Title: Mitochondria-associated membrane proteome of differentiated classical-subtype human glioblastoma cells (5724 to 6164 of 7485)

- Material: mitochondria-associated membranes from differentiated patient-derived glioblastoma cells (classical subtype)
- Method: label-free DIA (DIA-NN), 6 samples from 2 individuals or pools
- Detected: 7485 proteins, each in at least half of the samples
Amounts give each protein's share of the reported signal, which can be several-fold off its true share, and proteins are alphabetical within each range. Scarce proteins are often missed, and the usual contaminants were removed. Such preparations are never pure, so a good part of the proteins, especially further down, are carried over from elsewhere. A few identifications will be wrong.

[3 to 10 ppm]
- AASDHPPT L-aminoadipate-semialdehyde dehydrogenase-phosphopantetheinyl transferase
- ABAT 4-aminobutyrate aminotransferase, mitochondrial
- ABCG2 Broad substrate specificity ATP-binding cassette transporter ABCG2
- ABHD17C Alpha/beta hydrolase domain-containing protein 17C
- ACAP2 Arf-GAP with coiled-coil, ANK repeat and PH domain-containing protein 2
- ACP3 Prostatic acid phosphatase
- ACTBL2 Beta-actin-like protein 2
- ACTR6 Actin-related protein 6
- ADSL Adenylosuccinate lyase
- AKAP11 A-kinase anchor protein 11
- ALG10 Dol-P-Glc:Glc(2)Man(9)GlcNAc(2)-PP-Dol alpha-1,2-glucosyltransferase
- ALG14 UDP-N-acetylglucosamine transferase subunit ALG14
- AMPD2 AMP deaminase 2
- ANKRD17 Ankyrin repeat domain-containing protein 17
- ANKRD52 Serine/threonine-protein phosphatase 6 regulatory ankyrin repeat subunit C
- AP1S2 AP-1 complex subunit sigma-2
- APRT Adenine phosphoribosyltransferase
- ARAF Serine/threonine-protein kinase A-Raf
- ARHGEF26 Rho guanine nucleotide exchange factor 26
- ARL4C ADP-ribosylation factor-like protein 4C
- ARNT Aryl hydrocarbon receptor nuclear translocator
- ARV1 Protein ARV1
- ASXL2 Putative Polycomb group protein ASXL2
- ATG2A Autophagy-related protein 2 homolog A
- ATP13A2 Polyamine-transporting ATPase 13A2
- ATP9B Probable phospholipid-transporting ATPase IIB
- ATPSCKMT ATP synthase subunit C lysine N-methyltransferase
- ATRIP ATR-interacting protein
- AVEN Cell death regulator Aven
- AVL9 Late secretory pathway protein AVL9 homolog
- B4GALT5 Beta-1,4-galactosyltransferase 5
- BACH1 Transcription regulator protein BACH1
- BARD1 BRCA1-associated RING domain protein 1
- BBX HMG box transcription factor BBX
- BECN1 Beclin-1
- BRAP BRCA1-associated protein
- BRI3 Membrane protein BRI3
- BRMS1L Breast cancer metastasis-suppressor 1-like protein
- BROX BRO1 domain-containing protein BROX
- BSDC1 BSD domain-containing protein 1
- BTBD9 BTB/POZ domain-containing protein 9
- C15orf61 Uncharacterized protein C15orf61
- C1orf226 Uncharacterized protein C1orf226
- CA5B Carbonic anhydrase 5B, mitochondrial
- CARHSP1 Calcium-regulated heat-stable protein 1
- CASP8 Caspase-8
- CBX2 Chromobox protein homolog 2
- CCDC102A Coiled-coil domain-containing protein 102A
- CCDC12 Coiled-coil domain-containing protein 12
- CCDC126 Coiled-coil domain-containing protein 126
- CCDC9 Coiled-coil domain-containing protein 9
- CCNC Cyclin-C
- CDC20 Cell division cycle protein 20 homolog
- CDK12 Cyclin-dependent kinase 12
- CDK13 Cyclin-dependent kinase 13
- CDK18 Cyclin-dependent kinase 18
- CDT1 DNA replication factor Cdt1
- CEP250 Centrosome-associated protein CEP250
- CEP290 Centrosomal protein of 290 kDa
- CEP44 Centrosomal protein of 44 kDa
- CEP89 Centrosomal protein of 89 kDa
- CERT1 Ceramide transfer protein
- CHCHD4 Mitochondrial intermembrane space import and assembly protein 40
- CHMP7 Charged multivesicular body protein 7
- CHORDC1 Cysteine and histidine-rich domain-containing protein 1
- CIAO2B Cytosolic iron-sulfur assembly component 2B
- CIAPIN1 Anamorsin
- CLCN2 Chloride channel protein 2
- CLCN5 H(+)/Cl(-) exchange transporter 5
- CLCN6 H(+)/Cl(-) exchange transporter 6
- CLK2 Dual specificity protein kinase CLK2
- CLK3 Dual specificity protein kinase CLK3
- CLN8 Protein CLN8
- CLP1 Polyribonucleotide 5'-hydroxyl-kinase Clp1
- CNTNAP3 Contactin-associated protein-like 3
- COBL Protein cordon-bleu
- COMMD8 COMM domain-containing protein 8
- COPS7B COP9 signalosome complex subunit 7b
- COPS8 COP9 signalosome complex subunit 8
- CORO7 Coronin-7
- COX10 Protoheme IX farnesyltransferase, mitochondrial
- CPQ Carboxypeptidase Q
- CPXM1 Probable carboxypeptidase X1
- CREB3L2 Cyclic AMP-responsive element-binding protein 3-like protein 2
- CRLF1 Cytokine receptor-like factor 1
- CSF1 Macrophage colony-stimulating factor 1
- CSNK1E Casein kinase I isoform epsilon
- CSTF2T Cleavage stimulation factor subunit 2 tau variant
- CTBP1 C-terminal-binding protein 1
- CTBS Di-N-acetylchitobiase
- CTDSP2 Carboxy-terminal domain RNA polymerase II polypeptide A small phosphatase 2
- CUSTOS Protein CUSTOS
- CWC25 Pre-mRNA-splicing factor CWC25 homolog
- CYLD Ubiquitin carboxyl-terminal hydrolase CYLD
- DBR1 Lariat debranching enzyme
- DCAF1 DDB1- and CUL4-associated factor 1
- DCTN5 Dynactin subunit 5
- DCUN1D5 DCN1-like protein 5
- DDX55 ATP-dependent RNA helicase DDX55
- DENND1A DENN domain-containing protein 1A
- DENND4B DENN domain-containing protein 4B
- DENND4C DENN domain-containing protein 4C
- DHX35 Probable ATP-dependent RNA helicase DHX35
- DISP2 Protein dispatched homolog 2
- DIXDC1 Dixin
- DNAAF10 Dynein axonemal assembly factor 10
- DPP4 Dipeptidyl peptidase 4
- DROSHA Ribonuclease 3
- DSE Dermatan-sulfate epimerase
- DSEL Dermatan-sulfate epimerase-like protein
- DSN1 Kinetochore-associated protein DSN1 homolog
- DTD1 D-aminoacyl-tRNA deacylase 1
- DUSP3 Dual specificity protein phosphatase 3
- DVL2 Segment polarity protein dishevelled homolog DVL-2
- DVL3 Segment polarity protein dishevelled homolog DVL-3
- DYNLT3 Dynein light chain Tctex-type 3
- EEF1A2 Elongation factor 1-alpha 2
- EFNB3 Ephrin-B3
- EHD3 EH domain-containing protein 3
- EIF1 Eukaryotic translation initiation factor 1
- EIF2B5 Translation initiation factor eIF2B subunit epsilon
- ELAVL2 ELAV-like protein 2
- ELOA Elongin-A
- ELOC Elongin-C
- EMP3 Epithelial membrane protein 3
- ENO2 Gamma-enolase
- EPC2 Enhancer of polycomb homolog 2
- EPS8L2 Epidermal growth factor receptor kinase substrate 8-like protein 2
- ERCC5 DNA excision repair protein ERCC-5
- ERF ETS domain-containing transcription factor ERF
- ERI1 3'-5' exoribonuclease 1
- ERN1 Serine/threonine-protein kinase/endoribonuclease IRE1
- FAM83D Protein FAM83D
- FANCA Fanconi anemia group A protein
- FBXO38 F-box only protein 38
- FBXO7 F-box only protein 7
- FER Tyrosine-protein kinase Fer
- FGFR1OP2 FGFR1 oncogene partner 2
- FGFRL1 Fibroblast growth factor receptor-like 1
- FLYWCH1 FLYWCH-type zinc finger-containing protein 1
- FN3KRP Ketosamine-3-kinase
- FOXO3 Forkhead box protein O3
- FSAF1 40S small subunit processome assembly factor 1
- GALNT18 Polypeptide N-acetylgalactosaminyltransferase 18
- GET4 Golgi to ER traffic protein 4 homolog
- GFER FAD-linked sulfhydryl oxidase ALR
- GIPC2 PDZ domain-containing protein GIPC2
- GLIS3 Zinc finger protein GLIS3
- GLT8D2 Glycosyltransferase 8 domain-containing protein 2
- GMEB1 Glucocorticoid modulatory element-binding protein 1
- GMIP GEM-interacting protein
- GNL1 Guanine nucleotide-binding protein-like 1
- GOPC Golgi-associated PDZ and coiled-coil motif-containing protein
- GPATCH1 G patch domain-containing protein 1
- GPN1 GPN-loop GTPase 1
- GPR176 G-protein coupled receptor 176
- GRK2 Beta-adrenergic receptor kinase 1
- GTF2IRD1 General transcription factor II-I repeat domain-containing protein 1
- GZF1 GDNF-inducible zinc finger protein 1
- HACD1 Very-long-chain (3R)-3-hydroxyacyl-CoA dehydratase 1
- HAUS1 HAUS augmin-like complex subunit 1
- HAUS3 HAUS augmin-like complex subunit 3
- HEATR3 HEAT repeat-containing protein 3
- HECTD3 E3 ubiquitin-protein ligase HECTD3
- HERPUD2 Homocysteine-responsive endoplasmic reticulum-resident ubiquitin-like domain member 2 protein
- HIGD2A HIG1 domain family member 2A, mitochondrial
- HOXC13 Homeobox protein Hox-C13
- HSD17B2 17-beta-hydroxysteroid dehydrogenase type 2
- HTATIP2 Protein HTATIP2
- IAH1 Isoamyl acetate-hydrolyzing esterase 1 homolog
- IFNAR2 Interferon alpha/beta receptor 2
- IFT172 Intraflagellar transport protein 172 homolog
- IKBKG NF-kappa-B essential modulator
- IMPA1 Inositol monophosphatase 1
- IQSEC2 IQ motif and SEC7 domain-containing protein 2
- IRF1 Interferon regulatory factor 1
- IRGQ Immunity-related GTPase family Q protein
- ITPK1 Inositol-tetrakisphosphate 1-kinase
- ITPKA Inositol-trisphosphate 3-kinase A
- IVNS1ABP Influenza virus NS1A-binding protein
- KANSL1 KAT8 regulatory NSL complex subunit 1
- KANSL3 KAT8 regulatory NSL complex subunit 3
- KAT8 Histone acetyltransferase KAT8
- KATNA1 Katanin p60 ATPase-containing subunit A1
- KCTD1 BTB/POZ domain-containing protein KCTD1
- KDM4B Lysine-specific demethylase 4B
- KIAA1549 UPF0606 protein KIAA1549
- KIF1C Kinesin-like protein KIF1C
- KIFAP3 Kinesin-associated protein 3
- KLHL9 Kelch-like protein 9
- KMT5C Histone-lysine N-methyltransferase KMT5C
- L3MBTL3 Lethal(3)malignant brain tumor-like protein 3
- LEPROT Leptin receptor gene-related protein
- LIMK1 LIM domain kinase 1
- LIN54 Protein lin-54 homolog
- LIN9 Protein lin-9 homolog
- LMCD1 LIM and cysteine-rich domains protein 1
- LNX2 Ligand of Numb protein X 2
- LPAR1 Lysophosphatidic acid receptor 1
- LRFN3 Leucine-rich repeat and fibronectin type-III domain-containing protein 3
- LRIF1 Ligand-dependent nuclear receptor-interacting factor 1
- LRIG3 Leucine-rich repeats and immunoglobulin-like domains protein 3
- LRSAM1 E3 ubiquitin-protein ligase LRSAM1
- LTV1 Protein LTV1 homolog
- MAD2L1 Mitotic spindle assembly checkpoint protein MAD2A
- MAN2B2 Epididymis-specific alpha-mannosidase
- MARVELD1 MARVEL domain-containing protein 1
- MAT2B Methionine adenosyltransferase 2 subunit beta
- MCPH1 Microcephalin
- MED20 Mediator of RNA polymerase II transcription subunit 20
- MEPCE 7SK snRNA methylphosphate capping enzyme
- METTL16 RNA N(6)-adenosine-methyltransferase METTL16
- MKRN2 E3 ubiquitin-protein ligase makorin-2
- MOCS1 Molybdenum cofactor biosynthesis protein 1
- MRAS Ras-related protein M-Ras
- MRM2 rRNA methyltransferase 2, mitochondrial
- MSTO1 Protein misato homolog 1
- MTR Methionine synthase
- MTRF1 Peptide chain release factor 1, mitochondrial
- MUS81 Structure-specific endonuclease subunit MUS81
- MYO5C Unconventional myosin-Vc
- NAXD ATP-dependent (S)-NAD(P)H-hydrate dehydratase
- NBR1 Next to BRCA1 gene 1 protein
- NCOA6 Nuclear receptor coactivator 6
- NDRG1 Protein NDRG1
- NEPRO Nucleolus and neural progenitor protein
- NHSL2 NHS-like protein 2
- NIN Ninein
- NME7 Nucleoside diphosphate kinase homolog 7
- NPR2 Atrial natriuretic peptide receptor 2
- NR3C1 Glucocorticoid receptor
- NSRP1 Nuclear speckle splicing regulatory protein 1
- NUBP2 Cytosolic Fe-S cluster assembly factor NUBP2
- NUDT16L1 Tudor-interacting repair regulator protein
- NUS1 Dehydrodolichyl diphosphate synthase complex subunit NUS1
- NUTF2 Nuclear transport factor 2
- NXPE3 NXPE family member 3
- OGA Protein O-GlcNAcase
- OSBPL1A Oxysterol-binding protein-related protein 1
- OTUD6B Deubiquitinase OTUD6B
- OVCA2 Esterase OVCA2
- OXLD1 Oxidoreductase-like domain-containing protein 1
- PAFAH1B2 Platelet-activating factor acetylhydrolase IB subunit alpha2
- PAPOLA Poly(A) polymerase alpha
- PARVB Beta-parvin
- PATL1 Protein PAT1 homolog 1
- PATZ1 POZ-, AT hook-, and zinc finger-containing protein 1
- PAXX Protein PAXX
- PCDHB10 Protocadherin beta-10
- PCDHB2 Protocadherin beta-2
- PCDHB5 Protocadherin beta-5
- PCF11 Pre-mRNA cleavage complex 2 protein Pcf11
- PEX2 Peroxisome biogenesis factor 2
- PFDN2 Prefoldin subunit 2
- PFN2 Profilin-2
- PGAP1 GPI inositol-deacylase
- PGM2 Phosphopentomutase
- PHF21A PHD finger protein 21A
- PHKA1 Phosphorylase b kinase regulatory subunit alpha, skeletal muscle isoform
- PIAS4 E3 SUMO-protein ligase PIAS4
- PIBF1 Progesterone-induced-blocking factor 1
- PITPNA Phosphatidylinositol transfer protein alpha isoform
- PLCG1 1-phosphatidylinositol 4,5-bisphosphate phosphodiesterase gamma-1
- PLEKHA2 Pleckstrin homology domain-containing family A member 2
- PLPP4 Phospholipid phosphatase 4
- PLXNA4 Plexin-A4
- PMF1 Polyamine-modulated factor 1
- PNP Purine nucleoside phosphorylase
- POC5 Centrosomal protein POC5
- POLR3E DNA-directed RNA polymerase III subunit RPC5
- POTEI POTE ankyrin domain family member I
- PPARD Peroxisome proliferator-activated receptor delta
- PPIL4 Peptidyl-prolyl cis-trans isomerase-like 4
- PPIP5K2 Inositol hexakisphosphate and diphosphoinositol-pentakisphosphate kinase 2
- PPP1R13B Apoptosis-stimulating of p53 protein 1
- PPP1R13L RelA-associated inhibitor
- PPP3CC Serine/threonine-protein phosphatase 2B catalytic subunit gamma isoform
- PPP4R1 Serine/threonine-protein phosphatase 4 regulatory subunit 1
- PPP4R3A Serine/threonine-protein phosphatase 4 regulatory subunit 3A
- PPP6R3 Serine/threonine-protein phosphatase 6 regulatory subunit 3
- PPTC7 Protein phosphatase PTC7 homolog
- PRIM1 DNA primase small subunit
- PRKD1 Serine/threonine-protein kinase D1
- PRMT3 Protein arginine N-methyltransferase 3
- PROS1 Vitamin K-dependent protein S
- PRPSAP2 Phosphoribosyl pyrophosphate synthase-associated protein 2
- PSMG1 Proteasome assembly chaperone 1
- PSRC1 Proline/serine-rich coiled-coil protein 1
- PTN Pleiotrophin
- QTRT1 Queuine tRNA-ribosyltransferase catalytic subunit 1
- RAB20 Ras-related protein Rab-20
- RAB6B Ras-related protein Rab-6B
- RAC3 Ras-related C3 botulinum toxin substrate 3
- RAP2A Ras-related protein Rap-2a
- RASA2 Ras GTPase-activating protein 2
- RBM6 RNA-binding protein 6
- RECQL5 ATP-dependent DNA helicase Q5
- REEP6 Receptor expression-enhancing protein 6
- RFLNA Refilin-A
- RHPN2 Rhophilin-2
- RNASEH1 Ribonuclease H1
- RND3 Rho-related GTP-binding protein RhoE
- RNF114 E3 ubiquitin-protein ligase RNF114
- RNF13 E3 ubiquitin-protein ligase RNF13
- RNF130 E3 ubiquitin-protein ligase RNF130
- RNF139 E3 ubiquitin-protein ligase RNF139
- RNF19A E3 ubiquitin-protein ligase RNF19A
- ROS1 Proto-oncogene tyrosine-protein kinase ROS
- RPIA Ribose-5-phosphate isomerase
- RPS19BP1 Active regulator of SIRT1
- RPS6KC1 Ribosomal protein S6 kinase delta-1
- RREB1 Ras-responsive element-binding protein 1
- RRP36 Ribosomal RNA processing protein 36 homolog
- RSAD1 Radical S-adenosyl methionine domain-containing protein 1, mitochondrial
- RTF1 RNA polymerase-associated protein RTF1 homolog
- RTF2 Replication termination factor 2
- RTTN Rotatin
- RYBP RING1 and YY1-binding protein
- S1PR1 Sphingosine 1-phosphate receptor 1
- SAAL1 Protein SAAL1
- SATB1 DNA-binding protein SATB1
- SBNO1 Protein strawberry notch homolog 1
- SCLT1 Sodium channel and clathrin linker 1
- SEMA3B Semaphorin-3B
- SEMA6B Semaphorin-6B
- SERF2 Small EDRK-rich factor 2
- SFRP4 Secreted frizzled-related protein 4
- SGMS1 Phosphatidylcholine:ceramide cholinephosphotransferase 1
- SGTA Small glutamine-rich tetratricopeptide repeat-containing protein alpha
- SH2D4A SH2 domain-containing protein 4A
- SH3D19 SH3 domain-containing protein 19
- SH3PXD2A SH3 and PX domain-containing protein 2A
- SHROOM4 Protein Shroom4
- SLC22A23 Solute carrier family 22 member 23
- SLC22A3 Solute carrier family 22 member 3
- SLC25A28 Mitoferrin-2
- SLC25A51 Mitochondrial nicotinamide adenine dinucleotide transporter SLC25A51
- SLC37A3 Sugar phosphate exchanger 3
- SLC49A4 Solute carrier family 49 member 4
- SLC4A8 Electroneutral sodium bicarbonate exchanger 1
- SLC6A8 Sodium- and chloride-dependent creatine transporter 1
- SLF2 SMC5-SMC6 complex localization factor protein 2
- SMARCAD1 SWI/SNF-related matrix-associated actin-dependent regulator of chromatin subfamily A containing DEAD/H box 1
- SMIM7 Small integral membrane protein 7
- SMTN Smoothelin
- SMYD3 Histone-lysine N-methyltransferase SMYD3
- SNF8 Vacuolar-sorting protein SNF8
- SOX13 Transcription factor SOX-13
- SPOCK1 Testican-1
- SRM Spermidine synthase
- SSH1 Protein phosphatase Slingshot homolog 1
- STAMBP STAM-binding protein
- STARD13 StAR-related lipid transfer protein 13
- STARD3 StAR-related lipid transfer protein 3
- STK16 Serine/threonine-protein kinase 16
- STK38L Serine/threonine-protein kinase 38-like
- STON2 Stonin-2
- STS Steryl-sulfatase
- SUPT20H Transcription factor SPT20 homolog
- SYAP1 Synapse-associated protein 1
- SYF2 Pre-mRNA-splicing factor SYF2
- SYTL2 Synaptotagmin-like protein 2
- TADA1 Transcriptional adapter 1
- TAFAZZIN Tafazzin
- TATDN1 Deoxyribonuclease TATDN1
- TAX1BP1 Tax1-binding protein 1
- TBC1D2B TBC1 domain family member 2B
- TBCD Tubulin-specific chaperone D
- TENM4 Teneurin-4
- TEP1 Telomerase protein component 1
- TERF2IP Telomeric repeat-binding factor 2-interacting protein 1
- TGFBR1 TGF-beta receptor type-1
- THOP1 Thimet oligopeptidase
- TIMM8B Mitochondrial import inner membrane translocase subunit Tim8 B
- TIMP2 Metalloproteinase inhibitor 2
- TIPRL TIP41-like protein
- TLCD4 TLC domain-containing protein 4
- TLR4 Toll-like receptor 4
- TM7SF3 Transmembrane 7 superfamily member 3
- TMEM128 Transmembrane protein 128
- TMEM200A Transmembrane protein 200A
- TMEM260 Protein O-mannosyl-transferase TMEM260
- TMEM268 Transmembrane protein 268
- TMEM39B Transmembrane protein 39B
- TMEM45A Transmembrane protein 45A
- TMEM67 Meckelin
- TNPO2 Transportin-2
- TONSL Tonsoku-like protein
- TOP3B DNA topoisomerase 3-beta-1
- TRAPPC8 Trafficking protein particle complex subunit 8
- TRIM13 E3 ubiquitin-protein ligase TRIM13
- TRIM16 Tripartite motif-containing protein 16
- TRIM59 Tripartite motif-containing protein 59
- TRMT11 tRNA (guanine(10)-N(2))-methyltransferase TRMT11
- TSEN34 tRNA-splicing endonuclease subunit Sen34
- TSKU Tsukushi
- TTI2 TELO2-interacting protein 2
- TXNDC16 Thioredoxin domain-containing protein 16
- UBE2K Ubiquitin-conjugating enzyme E2 K
- UBE2O (E3-independent) E2 ubiquitin-conjugating enzyme
- UBL4A Ubiquitin-like protein 4A
- UBR5 E3 ubiquitin-protein ligase UBR5
- UBXN1 UBX domain-containing protein 1
- ULK1 Serine/threonine-protein kinase ULK1
- UNC119B Protein unc-119 homolog B
- URI1 Unconventional prefoldin RPB5 interactor 1
- USP15 Ubiquitin carboxyl-terminal hydrolase 15
- USP22 Ubiquitin carboxyl-terminal hydrolase 22
- VBP1 Prefoldin subunit 3
- VDR Vitamin D3 receptor
- VPS25 Vacuolar protein-sorting-associated protein 25
- VPS37A Vacuolar protein sorting-associated protein 37A
- VPS37B Vacuolar protein sorting-associated protein 37B
- WDR35 WD repeat-containing protein 35
- WDR6 tRNA (34-2'-O)-methyltransferase regulator WDR6
- WDR81 WD repeat-containing protein 81
- WDR91 WD repeat-containing protein 91
- WIPF2 WAS/WASL-interacting protein family member 2
- WTAP Pre-mRNA-splicing regulator WTAP
- WWP1 NEDD4-like E3 ubiquitin-protein ligase WWP1
- XPO7 Exportin-7
- YRDC Threonylcarbamoyl-AMP synthase
- ZBTB17 Zinc finger and BTB domain-containing protein 17
- ZBTB2 Zinc finger and BTB domain-containing protein 2
- ZBTB43 Zinc finger and BTB domain-containing protein 43
- ZC3H13 Zinc finger CCCH domain-containing protein 13
- ZCCHC17 Zinc finger CCHC domain-containing protein 17
- ZCCHC9 Zinc finger CCHC domain-containing protein 9
- ZFP1 Zinc finger protein 1 homolog
- ZFYVE1 Zinc finger FYVE domain-containing protein 1
- ZFYVE21 Zinc finger FYVE domain-containing protein 21
- ZFYVE26 Zinc finger FYVE domain-containing protein 26
- ZFYVE9 Zinc finger FYVE domain-containing protein 9
- ZNF3 Zinc finger protein 3
- ZNF318 Zinc finger protein 318
- ZNF335 Zinc finger protein 335
- ZNF436 Zinc finger protein 436
- ZNF460 Zinc finger protein 460
- ZNF770 Zinc finger protein 770
- ZNRF2 E3 ubiquitin-protein ligase ZNRF2
- ZSCAN26 Zinc finger and SCAN domain-containing protein 26